**Mycobacterium tuberculosis smtB, HTH-type transcriptional repressor SmtB [P9WMI5]**

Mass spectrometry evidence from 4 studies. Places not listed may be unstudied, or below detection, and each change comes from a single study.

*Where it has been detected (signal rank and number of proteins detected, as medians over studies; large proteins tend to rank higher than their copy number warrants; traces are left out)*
  cultured cells	rank 1600 of 2300 (2 studies, 1400 to 1700)

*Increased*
  cell lysate of Mycobacterium tuberculosis clinical isolate S169 cultures | acid stress pH 4.5 vs pH 6.5 | 2.1× (n=3)

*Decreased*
  Mycobacterium tuberculosis H37Ra cells grown in 7H9 medium with OADC | corramycin (0.125x MIC, 5 d) vs DMSO | 1.7× (n=4)